Title: HBS1L (HBS1-like protein) in Gallus gallus

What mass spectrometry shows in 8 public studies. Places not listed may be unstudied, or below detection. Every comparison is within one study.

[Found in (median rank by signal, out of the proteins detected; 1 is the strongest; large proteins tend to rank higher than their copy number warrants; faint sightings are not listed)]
  breast muscle | rank 390 of 1300 (1 study)
  bursa of Fabricius (Gallus gallus with Reticuloendotheliosis virus) | rank 1100 of 5600 (1 study)
  liver | rank 1700 of 5300 (1 study)
  DT40 cells | rank 2600 of 5100 (2 studies, 2400 to 2800)
  midbrain | rank 2700 of 5800 (1 study)
  chondrogenic micromass culture | rank 3200 of 5900 (1 study)
  brain | rank 4000 of 6300 (1 study)